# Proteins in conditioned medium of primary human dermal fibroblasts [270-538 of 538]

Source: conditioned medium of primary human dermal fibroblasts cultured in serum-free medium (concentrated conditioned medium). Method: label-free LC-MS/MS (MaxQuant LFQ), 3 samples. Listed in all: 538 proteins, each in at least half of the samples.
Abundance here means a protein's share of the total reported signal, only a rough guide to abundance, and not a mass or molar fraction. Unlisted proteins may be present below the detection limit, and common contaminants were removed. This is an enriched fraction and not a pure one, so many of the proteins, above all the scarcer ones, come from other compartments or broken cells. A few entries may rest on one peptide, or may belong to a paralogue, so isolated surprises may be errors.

270. GOLM1; 150 ppm
271. PODN; 150 ppm
272. SEPTIN11; 150 ppm
273. ADAM10; 150 ppm
274. ZYX; 150 ppm
275. LASP1; 150 ppm
276. CAPG; 140 ppm, detected in 2 of 3
277. HLA-A; 140 ppm
278. CTHRC1; 140 ppm
279. AGRN; 140 ppm
280. ORM1; 140 ppm
281. FSCN1; 140 ppm
282. PSMA6; 140 ppm
283. CPQ; 140 ppm
284. CDH13; 130 ppm
285. HMCN1; 130 ppm
286. COTL1; 130 ppm
287. COL11A1; 130 ppm, detected in 2 of 3
288. EEF1G; 130 ppm
289. SPON1; 130 ppm, detected in 2 of 3
290. CRLF1; 130 ppm
291. BMP1; 130 ppm
292. TUBB4B; 130 ppm
293. COL8A1; 130 ppm
294. MDH2; 120 ppm
295. CLIC4; 120 ppm, detected in 2 of 3
296. CSRP1; 120 ppm
297. S100A10; 120 ppm, detected in 2 of 3
298. IGFBP2; 120 ppm, detected in 2 of 3
299. RNASET2; 120 ppm
300. YWHAH; 110 ppm, detected in 2 of 3
301. RRBP1; 110 ppm
302. MAN1A1; 110 ppm
303. FKBP10; 110 ppm
304. RPS12; 110 ppm
305. PGK1; 110 ppm
306. OLFML2B; 110 ppm
307. EZR; 110 ppm
308. CAVIN1; 110 ppm, detected in 2 of 3
309. RPLP2; 110 ppm
310. RAD23B; 110 ppm
311. PARK7; 110 ppm
312. CORO1C; 100 ppm
313. TPT1; 100 ppm
314. OMD; 100 ppm
315. RPLP1; 100 ppm
316. PSMB6; 100 ppm, detected in 2 of 3
317. TPD52L2; 100 ppm
318. SERPINB7; 100 ppm, detected in 2 of 3
319. SIAE; 100 ppm
320. MIF; 100 ppm, detected in 2 of 3
321. GANAB; 100 ppm
322. CFL2; 98 ppm
323. FKBP9; 98 ppm
324. HSPA1B/HSPA1A; 98 ppm
325. COL4A1; 97 ppm
326. PDGFRB; 95 ppm
327. CUTA; 95 ppm
328. ELN; 94 ppm
329. ANGPTL2; 94 ppm
330. NPC2; 94 ppm
331. FST; 94 ppm
332. C1QTNF5; 93 ppm, detected in 2 of 3
333. IQGAP1; 91 ppm
334. GGH; 91 ppm
335. GAPDH; 90 ppm
336. TBCA; 90 ppm
337. OAF; 90 ppm
338. ATP6AP1; 89 ppm
339. CCN5; 89 ppm, detected in 2 of 3
340. CRIP1; 89 ppm, detected in 2 of 3
341. PTMA; 89 ppm
342. SERPINB6; 88 ppm
343. GOT1; 86 ppm
344. OLFML2A; 85 ppm, detected in 2 of 3
345. PSMA4; 85 ppm
346. PSMA3; 85 ppm, detected in 2 of 3
347. RARRES2; 85 ppm, detected in 2 of 3
348. EXT2; 84 ppm
349. LMNB2; 83 ppm, detected in 2 of 3
350. MXRA8; 83 ppm
351. TALDO1; 83 ppm
352. ATRN; 83 ppm
353. MMP14; 82 ppm, detected in 2 of 3
354. PSMA5; 82 ppm, detected in 2 of 3
355. PRCP; 80 ppm
356. H1-2; 79 ppm
357. UBA1; 79 ppm, detected in 2 of 3
358. CFB; 79 ppm, detected in 2 of 3
359. PTK7; 78 ppm
360. ACTR2; 78 ppm, detected in 2 of 3
361. PTMS; 78 ppm
362. CTSD; 77 ppm
363. TGFBR3; 77 ppm, detected in 2 of 3
364. WARS1; 76 ppm
365. MAP1B; 76 ppm, detected in 2 of 3
366. PRELP; 76 ppm
367. EIF5A/EIF5AL1/EIF5A2; 75 ppm
368. SUMO2; 73 ppm, detected in 2 of 3
369. MANBA; 73 ppm
370. CCN2; 71 ppm, detected in 2 of 3
371. H3C1/H3-4; 71 ppm, detected in 2 of 3
372. PLBD2; 71 ppm
373. CTSF; 71 ppm
374. DNASE2; 71 ppm
375. GNS; 71 ppm
376. GREM1; 70 ppm, detected in 2 of 3
377. PSMA2; 70 ppm
378. LGMN; 69 ppm
379. PAPPA; 69 ppm
380. CD81; 68 ppm, detected in 2 of 3
381. PAMR1; 68 ppm
382. MRC2; 67 ppm, detected in 2 of 3
383. LGALS3; 67 ppm
384. ARPC4; 66 ppm
385. LMAN2; 65 ppm
386. FAM3C; 65 ppm
387. HSPA13; 65 ppm
388. CTSA; 62 ppm, detected in 2 of 3
389. TFPI; 61 ppm
390. B4GALT1; 60 ppm
391. CLIC1; 58 ppm, detected in 2 of 3
392. PROCR; 58 ppm, detected in 2 of 3
393. EMILIN2; 58 ppm
394. ERH; 58 ppm, detected in 2 of 3
395. LAMP1; 57 ppm, detected in 2 of 3
396. MYL1/MYL3; 55 ppm, detected in 2 of 3
397. RBM3; 55 ppm, detected in 2 of 3
398. SH3BGRL; 55 ppm, detected in 2 of 3
399. BST1; 54 ppm
400. SULF1; 54 ppm
401. GBE1; 54 ppm
402. TWSG1; 53 ppm
403. HSPB6; 52 ppm, detected in 2 of 3
404. PSMA7; 52 ppm, detected in 2 of 3
405. EEF1D; 51 ppm
406. SYNCRIP; 51 ppm
407. CTSC; 50 ppm, detected in 2 of 3
408. PRDX4; 50 ppm
409. RPSA; 49 ppm, detected in 2 of 3
410. ADAM17; 49 ppm
411. COL5A3; 49 ppm
412. ADAMTS1; 49 ppm
413. ECM2; 48 ppm, detected in 2 of 3
414. C1RL; 48 ppm
415. PRDX5; 48 ppm, detected in 2 of 3
416. RECK; 47 ppm, detected in 2 of 3
417. KPNB1; 47 ppm
418. CCN1; 46 ppm, detected in 2 of 3
419. PEPD; 46 ppm, detected in 2 of 3
420. HNRNPK; 46 ppm, detected in 2 of 3
421. CHST14; 46 ppm, detected in 2 of 3
422. PLIN3; 45 ppm, detected in 2 of 3
423. UGP2; 45 ppm, detected in 2 of 3
424. HNRNPU; 44 ppm
425. IPO5; 44 ppm
426. KITLG; 44 ppm
427. PSMB4; 43 ppm, detected in 2 of 3
428. ARSA; 42 ppm
429. COL16A1; 42 ppm
430. GM2A; 41 ppm
431. HLA-B; 41 ppm, detected in 2 of 3
432. SFPQ; 40 ppm, detected in 2 of 3
433. S100A13; 40 ppm, detected in 2 of 3
434. PLXNB2; 40 ppm
435. ITGB1; 40 ppm, detected in 2 of 3
436. PABPC1; 40 ppm
437. ATP6AP2; 40 ppm
438. TXNDC17; 39 ppm
439. CSTB; 39 ppm, detected in 2 of 3
440. ANP32A; 37 ppm, detected in 2 of 3
441. GDI1; 36 ppm, detected in 2 of 3
442. CNPY2; 35 ppm, detected in 2 of 3
443. HDGF; 35 ppm, detected in 2 of 3
444. SEPTIN7; 34 ppm, detected in 2 of 3
445. CHID1; 34 ppm
446. HNRNPD; 34 ppm, detected in 2 of 3
447. ERP29; 33 ppm
448. GLO1; 33 ppm, detected in 2 of 3
449. PRDX2; 32 ppm, detected in 2 of 3
450. ARHGAP1; 32 ppm, detected in 2 of 3
451. PRDX3; 32 ppm, detected in 2 of 3
452. SERPING1; 32 ppm
453. CTTN; 31 ppm, detected in 2 of 3
454. PTPRK; 30 ppm
455. HSPA4; 30 ppm, detected in 2 of 3
456. CAPN2; 30 ppm, detected in 2 of 3
457. CLTA; 30 ppm, detected in 2 of 3
458. COL18A1; 29 ppm
459. GSS; 29 ppm, detected in 2 of 3
460. GALNT10; 29 ppm, detected in 2 of 3
461. PSME2; 29 ppm, detected in 2 of 3
462. PSMB2; 29 ppm, detected in 2 of 3
463. B4GAT1; 29 ppm, detected in 2 of 3
464. CNN2; 29 ppm, detected in 2 of 3
465. ILF2; 29 ppm
466. TWF2; 29 ppm, detected in 2 of 3
467. PGLS; 28 ppm, detected in 2 of 3
468. ALCAM; 28 ppm, detected in 2 of 3
469. OTUB1; 28 ppm, detected in 2 of 3
470. EIF4B; 28 ppm, detected in 2 of 3
471. UGGT1; 27 ppm
472. S100A16; 27 ppm
473. PCSK9; 27 ppm, detected in 2 of 3
474. PTPRG; 26 ppm, detected in 2 of 3
475. TSN; 25 ppm, detected in 2 of 3
476. SHISA5; 25 ppm, detected in 2 of 3
477. FH; 24 ppm, detected in 2 of 3
478. MT1X/MT1G/MT2A/…; 23 ppm, detected in 2 of 3
479. SEMA3C; 23 ppm, detected in 2 of 3
480. PSMA1; 23 ppm
481. SERBP1; 22 ppm
482. RGMB; 22 ppm, detected in 2 of 3
483. EEF1B2; 22 ppm, detected in 2 of 3
484. STX7; 21 ppm, detected in 2 of 3
485. DBNL; 21 ppm, detected in 2 of 3
486. OS9; 21 ppm, detected in 2 of 3
487. FAP; 20 ppm
488. GBA1; 20 ppm, detected in 2 of 3
489. PSMB5; 20 ppm, detected in 2 of 3
490. PDCD5; 20 ppm, detected in 2 of 3
491. P4HA1; 20 ppm, detected in 2 of 3
492. GALNS; 20 ppm
493. CRK; 20 ppm, detected in 2 of 3
494. P3H1; 19 ppm, detected in 2 of 3
495. CAP1; 19 ppm, detected in 2 of 3
496. PCDH18; 19 ppm
497. ERP44; 19 ppm, detected in 2 of 3
498. HMGN2; 19 ppm
499. DPP3; 18 ppm, detected in 2 of 3
500. SDC4; 18 ppm, detected in 2 of 3
501. RDX; 18 ppm
502. MAN2B2; 17 ppm, detected in 2 of 3
503. GOT2; 17 ppm, detected in 2 of 3
504. VEGFC; 17 ppm
505. RSU1; 16 ppm, detected in 2 of 3
506. FABP5; 15 ppm, detected in 2 of 3
507. CAST; 15 ppm, detected in 2 of 3
508. PEA15; 15 ppm
509. PLAC9; 14 ppm, detected in 2 of 3
510. KHSRP; 14 ppm, detected in 2 of 3
511. TNFRSF11B; 14 ppm, detected in 2 of 3
512. NEO1; 14 ppm, detected in 2 of 3
513. DNAJC3; 14 ppm, detected in 2 of 3
514. SGCE; 13 ppm, detected in 2 of 3
515. ARCN1; 13 ppm, detected in 2 of 3
516. G3BP1; 12 ppm, detected in 2 of 3
517. ALYREF; 12 ppm, detected in 2 of 3
518. CNN3; 12 ppm, detected in 2 of 3
519. GARS1; 12 ppm, detected in 2 of 3
520. PPP1R12A; 12 ppm, detected in 2 of 3
521. VPS26A; 12 ppm, detected in 2 of 3
522. SUMF2; 12 ppm, detected in 2 of 3
523. ERAP1; 11 ppm, detected in 2 of 3
524. FERMT2; 11 ppm, detected in 2 of 3
525. SNRPD3; 11 ppm, detected in 2 of 3
526. C1QTNF3; 11 ppm, detected in 2 of 3
527. REXO2; 10 ppm, detected in 2 of 3
528. DKK1; 10 ppm, detected in 2 of 3
529. HMGN1; 10 ppm, detected in 2 of 3
530. CMPK1; 9.8 ppm, detected in 2 of 3
531. ATP5IF1; 9.6 ppm, detected in 2 of 3
532. RO60; 8.8 ppm, detected in 2 of 3
533. SIL1; 7.9 ppm, detected in 2 of 3
534. ENAH; 6.8 ppm, detected in 2 of 3
535. APEH; 6.5 ppm, detected in 2 of 3
536. PTN; 5.8 ppm, detected in 2 of 3
537. GLRX3; 5.1 ppm, detected in 2 of 3
538. P4HA2; 4.8 ppm, detected in 2 of 3